**Mus musculus Proteasome subunit alpha type-4 (Psma4) (entries 1 to 247 of 494)**

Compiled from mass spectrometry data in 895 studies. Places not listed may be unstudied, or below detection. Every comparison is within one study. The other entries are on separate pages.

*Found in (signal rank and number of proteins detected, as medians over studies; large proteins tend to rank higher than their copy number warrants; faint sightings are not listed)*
* MEF cells — rank 220 of 5100 (1 study)
* pancreatic epithelial cells — rank 230 of 5400 (1 study)
* cultured hippocampal neurons — rank 210 of 4400 (1 study)
* neuroblastoma tumor — rank 290 of 8200 (2 studies, 270 to 310)
* pluripotent stem cells — rank 300 of 7000 (1 study)
* large intestine — rank 300 of 7300 (1 study)
* cortical cultures (Mus musculus with Human alphaherpesvirus 1) — rank 230 of 4100 (1 study)
* cortical cultures — rank 240 of 4200 (1 study)
* cultured microglia — rank 310 of 7000 (1 study)
* leukemia stem cells — rank 290 of 6100 (2 studies, 260 to 320)
* cardiac outflow tract — rank 300 of 6200 (1 study)
* thymus — rank 340 of 7800 (3 studies, 270 to 390)
* gonadal adipose tissue — rank 300 of 6400 (1 study)
* thoracic aorta — rank 340 of 7900 (1 study)
* tenocytes — rank 300 of 6200 (1 study)
* J774A.1 cells — rank 300 of 5900 (1 study)
* primary neurons — rank 380 of 9200 (1 study)
* midbrain — rank 290 of 5100 (1 study)
* subcutaneous white adipose tissue — rank 330 of 6100 (3 studies, 290 to 610)
* CD4+ T cells — rank 330 of 6100 (9 studies, middle half 300 to 550)
* forebrain excitatory neurons — rank 290 of 4700 (1 study)
* cortical thymic epithelial cells — rank 230 of 2900 (1 study)
* nucleus pulposus — rank 280 of 4300 (1 study)
* CD8+ T cells — rank 350 of 6500 (15 studies, middle half 280 to 530)
* marginal zone B cells — rank 310 of 4900 (1 study)
* splenic marginal zone B cells — rank 310 of 4900 (1 study)
* natural killer cells — rank 300 of 4600 (2 studies, 280 to 330)
* spleen T cells — rank 260 of 3300 (1 study)
* kidney glomerulus — rank 420 of 8800 (1 study)
* BMA3.1A7 cells — rank 340 of 5500 (1 study)
* spinal cord macrophages — rank 410 of 8400 (1 study)
* splenic red pulp macrophages — rank 370 of 6400 (1 study)
* blood myeloid cells — rank 360 of 6000 (1 study)
* paw skin — rank 390 of 6900 (2 studies, 390 to 400)
* neocortex — rank 340 of 5100 (1 study)
* Hoxb8 progenitor cells — rank 330 of 4800 (1 study)
* Pfa1 cells — rank 310 of 4100 (1 study)
* sperm — rank 320 of 4200 (3 studies, 270 to 500)
* spleen — rank 380 of 6100 (13 studies, middle half 330 to 430)
* peritoneal mast cells — rank 340 of 4700 (1 study)
* peritoneal exudate cells — rank 340 of 4700 (1 study)
* lens fiber cells — rank 240 of 2300 (1 study)
* visceral adipose tissue — rank 400 of 6300 (2 studies, 380 to 410)
* cortical neurons (Mus musculus with West Nile virus) — rank 350 of 4800 (1 study)
* cytotoxic T cells — rank 410 of 6600 (5 studies, 380 to 430)
* somites — rank 440 of 7500 (1 study)
* C2C12 cells — rank 390 of 6100 (2 studies, 300 to 490)
* embryonic cerebral cortex — rank 400 of 6200 (2 studies, 260 to 530)
* preCFU-E bone marrow progenitors — rank 340 of 4400 (1 study)
* MH22a cells — rank 410 of 6300 (1 study)
* activated B cells — rank 450 of 7800 (2 studies, 440 to 470)
* spleen B cells — rank 400 of 5900 (2 studies, 370 to 430)
* jejunum — rank 350 of 4500 (4 studies, 140 to 490)
* BV-2 cells — rank 410 of 6000 (5 studies, 290 to 1100)
* small intestine — rank 380 of 5200 (3 studies, 180 to 740)
* preMegE bone marrow progenitors — rank 350 of 4200 (1 study)
* T cells — rank 380 of 5100 (4 studies, 320 to 560)
* GT1-7 cells — rank 330 of 3700 (1 study)
* peritoneal macrophages — rank 450 of 6800 (1 study)
* intestine — rank 420 of 6000 (4 studies, 240 to 1000)
* NIH-3T3 cells — rank 360 of 4300 (9 studies, middle half 300 to 540)
* microglia — rank 410 of 5600 (10 studies, middle half 380 to 490)
* NSC-34 cells — rank 430 of 6300 (1 study)
* RAW264.7 cells (Mus musculus with Streptococcus suis) — rank 290 of 2800 (1 study)
* Hepa 1-6 cells — rank 430 of 6100 (2 studies, 400 to 460)
* bEnd.3 cells — rank 400 of 5300 (2 studies, 310 to 490)
* spinal cord neural stem cells — rank 400 of 5400 (1 study)
* hematopoietic progenitor cells — rank 450 of 6600 (1 study)
* blood basophils — rank 340 of 3700 (1 study)
* anterior presomitic mesoderm — rank 480 of 7500 (1 study)
* calvaria — rank 380 of 4600 (1 study)
* activated splenocytes — rank 400 of 5000 (1 study)
* tear fluid — rank 200 of 1300 (2 studies, 66 to 340)
* blood progenitor cells — rank 510 of 8300 (1 study)
* head — rank 430 of 5800 (1 study)
* gastruloids — rank 400 of 5000 (1 study)
* stomach — rank 500 of 7700 (3 studies, 460 to 810)
* germinal vesicle oocytes — rank 350 of 3800 (2 studies, 240 to 460)
* bone marrow pro/pre-B cells — rank 370 of 4200 (1 study)
* testis — rank 420 of 5200 (9 studies, middle half 330 to 480)
* activated T cells — rank 280 of 2300 (1 study)
* embryo — rank 430 of 5400 (2 studies, 390 to 480)
* posterior presomitic mesoderm — rank 510 of 7400 (1 study)
* Hoxb8-derived neutrophils — rank 370 of 3900 (1 study)
* pancreatic ductal adenocarcinoma xenograft (Homo sapiens with Mus musculus) — rank 310 of 2800 (1 study)
* B cells — rank 460 of 6000 (3 studies, 310 to 840)
* γδT17 cells — rank 460 of 6100 (1 study)
* subcutaneous adipose tissue — rank 470 of 6200 (2 studies, 410 to 540)
* cornea — rank 200 of 1100 (1 study)
* cancer-associated fibroblasts — rank 450 of 5500 (1 study)
* NCU10K cells — rank 360 of 3600 (1 study)
* peripheral nerve — rank 330 of 2900 (1 study)
* pancreatic islets — rank 460 of 5700 (6 studies, 260 to 1500)
* ovary — rank 500 of 6900 (2 studies, 320 to 680)
* N9 microglia — rank 480 of 6300 (1 study)
* cortical projection neurons — rank 230 of 1400 (1 study)
* cortical neurons — rank 430 of 4900 (9 studies, middle half 340 to 890)
* rectus femoris muscle — rank 320 of 2700 (1 study)
* colon (Mus musculus with Citrobacter rodentium) — rank 440 of 4700 (1 study)
* muscle stem cells — rank 490 of 5900 (2 studies, 340 to 640)
* iKras PDAC cells — rank 460 of 5100 (1 study)
* preosteoclasts — rank 480 of 5600 (1 study)
* forearm bone — rank 520 of 6400 (1 study)
* fetal liver HSPCs — rank 400 of 3800 (1 study)
* C2C12 myotubes — rank 400 of 3700 (4 studies, 320 to 960)
* IMG microglial cells — rank 580 of 7700 (2 studies, 520 to 630)
* Hoxb8-FL cells — rank 340 of 2600 (1 study)
* blastocyst — rank 430 of 4200 (5 studies, 200 to 920)
* round spermatids — rank 530 of 6100 (2 studies, 510 to 560)
* spermatocytes — rank 570 of 7000 (1 study)
* mammary tumor cells — rank 360 of 2800 (2 studies, 320 to 390)
* lymph node T cells — rank 580 of 7000 (1 study)
* T-cell blasts — rank 450 of 4100 (1 study)
* splenic CD4+ T cells — rank 290 of 1700 (1 study)
* muscle — rank 420 of 3500 (2 studies, 280 to 570)
* bone marrow — rank 370 of 2600 (5 studies, 220 to 930)
* pelvis — rank 560 of 6100 (1 study)
* neural retina — rank 560 of 6200 (2 studies, 410 to 720)
* muscle-tendon junction — rank 420 of 3400 (1 study)
* tail tendon — rank 350 of 2300 (1 study)
* olfactory bulb — rank 430 of 3600 (3 studies, 290 to 1400)
* hippocampal neurons — rank 620 of 7300 (2 studies, 240 to 1000)
* bone marrow-derived macrophages — rank 430 of 3600 (13 studies, middle half 330 to 510)
* neural progenitor cells — rank 350 of 2400 (3 studies, 220 to 630)
* femur — rank 580 of 6200 (1 study)
* cortico-hippocampal neurons — rank 450 of 3800 (1 study)
* synovial fluid — rank 320 of 2000 (1 study)
* brain interstitial fluid — rank 170 of 510 (1 study)
* prostate — rank 410 of 3100 (2 studies, 400 to 420)
* embryonic stem cells — rank 520 of 4900 (26 studies, middle half 360 to 680)
* LM3 cells — rank 570 of 5800 (1 study)
* lung fibroblasts — rank 640 of 7100 (1 study)
* AML12 cells — rank 480 of 4100 (3 studies, 400 to 730)
* small cell lung cancer cells — rank 580 of 5700 (1 study)
* RAW264.7 cells — rank 470 of 3800 (6 studies, 260 to 1100)
* retinal progenitor cells — rank 530 of 4700 (1 study)
* embryonic fibroblasts — rank 530 of 4800 (26 studies, middle half 420 to 570)
* skin fibroblasts — rank 570 of 5400 (1 study)
* epididymal white adipose tissue — rank 540 of 4800 (5 studies, 410 to 870)
* lens — rank 430 of 3100 (2 studies, 360 to 510)
* immortalized macrophages — rank 460 of 3400 (2 studies, 400 to 520)
* dentate gyrus granule cell layer — rank 480 of 3700 (1 study)
* lung — rank 560 of 5000 (21 studies, middle half 410 to 990)
* MutuDC cells — rank 650 of 6400 (1 study)
* macrophages — rank 600 of 5500 (2 studies, 430 to 770)
* neural stem cells — rank 480 of 3600 (4 studies, 400 to 830)
* saliva — rank 430 of 2700 (1 study)
* right atrium — rank 610 of 5500 (2 studies, 480 to 740)
* pancreatic cancer organoids — rank 590 of 5100 (1 study)
* diaphragm — rank 650 of 6100 (1 study)
* B16 cells — rank 620 of 5600 (1 study)
* embryo head — rank 720 of 7400 (1 study)
* brainstem — rank 590 of 5000 (2 studies, 450 to 740)
* LLC cells — rank 630 of 5500 (1 study)
* reticulocytes — rank 380 of 2000 (1 study)
* TtT/GF cells — rank 380 of 2000 (1 study)
* LSK hematopoietic stem and progenitor cells — rank 340 of 1500 (1 study)
* dorsal root ganglion — rank 770 of 7900 (3 studies, 570 to 820)
* podocytes — rank 650 of 5500 (2 studies, 420 to 870)
* Hoxb8-derived macrophages — rank 630 of 5100 (2 studies, 600 to 660)
* bone marrow neutrophils — rank 540 of 3700 (4 studies, 210 to 1100)
* granulosa cells — rank 500 of 3200 (1 study)
* pancreas — rank 740 of 7000 (3 studies, 700 to 740)
* bronchoalveolar lavage fluid — rank 380 of 1900 (2 studies, 320 to 440)
* astrocytes — rank 730 of 6800 (2 studies, 580 to 880)
* immortalized bone marrow-derived macrophages — rank 590 of 4400 (5 studies, 260 to 1300)
* cortical astrocytes — rank 550 of 3900 (2 studies, 400 to 700)
* small intestine epithelium — rank 580 of 4200 (2 studies, 410 to 740)
* sciatic nerve — rank 650 of 5500 (6 studies, 420 to 930)
* pancreatic cancer cells — rank 750 of 7100 (1 study)
* Ba/F3 cells — rank 630 of 4900 (3 studies, 310 to 860)
* lung tumor — rank 630 of 5000 (2 studies, 470 to 800)
* hippocampal CA pyramidal cell layer — rank 550 of 3800 (1 study)
* ascites — rank 350 of 1500 (2 studies, 330 to 370)
* frontal cortex — rank 590 of 4200 (3 studies, 480 to 2200)
* mIMCD-3 cells — rank 650 of 5100 (2 studies, 540 to 760)
* naive CD4+ T cells — rank 540 of 3500 (4 studies, 280 to 1600)
* adipose tissue — rank 740 of 6500 (1 study)
* reprogrammed hepatocytes — rank 570 of 3800 (1 study)
* MPC3 cells — rank 460 of 2500 (1 study)
* left atrium — rank 670 of 5300 (2 studies, 530 to 810)
* colon — rank 530 of 3300 (12 studies, middle half 350 to 620)
* CLU177 cells — rank 600 of 4100 (1 study)
* calvarial osteoblasts — rank 650 of 4800 (1 study)
* AML cells — rank 710 of 5600 (1 study)
* striatum — rank 680 of 5100 (9 studies, middle half 630 to 880)
* monocytic MDSCs — rank 410 of 1900 (1 study)
* spermatogonia — rank 730 of 5900 (2 studies, 620 to 850)
* bone marrow-derived macrophages (Mus musculus with Mycobacterium avium) — rank 440 of 2100 (1 study)
* Neuro-2a cells — rank 690 of 5200 (4 studies, 340 to 1200)
* bone marrow monocytes — rank 610 of 4100 (1 study)
* flexor digitorum brevis muscle — rank 390 of 1700 (1 study)
* feces (microbial community with Mus musculus) — rank 260 of 750 (1 study)
* proximal colon — rank 750 of 5900 (1 study)
* intestinal epithelial cells — rank 830 of 7300 (1 study)
* 3T3-L1 adipocytes — rank 530 of 3000 (1 study)
* C2C12 myoblasts — rank 400 of 1700 (1 study)
* skeletal muscle — rank 560 of 3200 (16 studies, middle half 380 to 800)
* glomeruli — rank 980 of 9700 (1 study)
* Th17 cells — rank 670 of 4600 (2 studies, 410 to 930)
* bone marrow-derived dendritic cells (Mus musculus with Murine coronavirus) — rank 500 of 2600 (1 study)
* bone marrow-derived dendritic cells — rank 530 of 2900 (2 studies, 490 to 580)
* liver — rank 670 of 4500 (94 studies, middle half 510 to 830)
* kidney tubules — rank 780 of 6100 (2 studies, 740 to 820)
* oocytes and preimplantation embryos — rank 520 of 2600 (1 study)
* distal colon — rank 780 of 6000 (1 study)
* blood plasma — rank 290 of 840 (8 studies, middle half 270 to 310)
* rod photoreceptors — rank 330 of 1100 (1 study)
* pre-B cells — rank 560 of 3000 (2 studies, 440 to 680)
* brain — rank 720 of 5000 (43 studies, middle half 540 to 860)
* extensor digitorum longus muscle — rank 590 of 3400 (2 studies, 420 to 770)
* kidney medullary cells — rank 670 of 4200 (1 study)
* MII oocytes — rank 750 of 5200 (3 studies, 490 to 1200)
* Th2 cells — rank 890 of 7200 (2 studies, 660 to 1100)
* lineage-negative bone marrow cells — rank 670 of 4000 (1 study)
* aorta — rank 630 of 3600 (5 studies, 380 to 1400)
* spinal cord stem cell cultures — rank 740 of 4900 (1 study)
* soleus muscle — rank 630 of 3500 (8 studies, middle half 460 to 830)
* primary myoblasts — rank 760 of 5000 (2 studies, 450 to 1100)
* Pfa1 embryonic fibroblasts — rank 470 of 1900 (1 study)
* submandibular gland — rank 670 of 3900 (1 study)
* cone photoreceptors — rank 360 of 1100 (1 study)
* forepaw — rank 650 of 3500 (1 study)
* alveolar macrophages — rank 700 of 4000 (1 study)
* kidney — rank 770 of 4800 (28 studies, middle half 590 to 1200)
* cortex — rank 640 of 3400 (4 studies, 420 to 670)
* fibroblasts — rank 890 of 6400 (2 studies, 570 to 1200)
* prefrontal cortex — rank 850 of 5600 (4 studies, 430 to 1000)
* sublingual gland — rank 710 of 3900 (1 study)
* spinal cord — rank 660 of 3300 (6 studies, 330 to 1200)
* intestinal organoids — rank 780 of 4600 (3 studies, 440 to 1000)
* embryonic heart ventricle — rank 260 of 500 (1 study)
* aortic root — rank 580 of 2400 (1 study)
* back skin — rank 700 of 3600 (1 study)
* hippocampus — rank 740 of 4100 (45 studies, middle half 630 to 1000)
* retina — rank 650 of 3000 (14 studies, middle half 570 to 760)
* gonadal white adipocytes — rank 1000 of 7600 (1 study)
* lung neutrophils — rank 740 of 4000 (2 studies, 720 to 770)
* colonic mucus — rank 460 of 1500 (1 study)
* CT26 cells — rank 540 of 2100 (1 study)
* Y1 cells — rank 690 of 3400 (1 study)
* cecum — rank 770 of 4200 (1 study)
* bone marrow stromal cells — rank 340 of 800 (1 study)
* superior mesenteric artery — rank 590 of 2400 (1 study)
* thalamus — rank 850 of 5200 (2 studies, 830 to 870)
* metaphase II oocytes — rank 490 of 1600 (1 study)
* skin — rank 630 of 2600 (4 studies, 340 to 1100)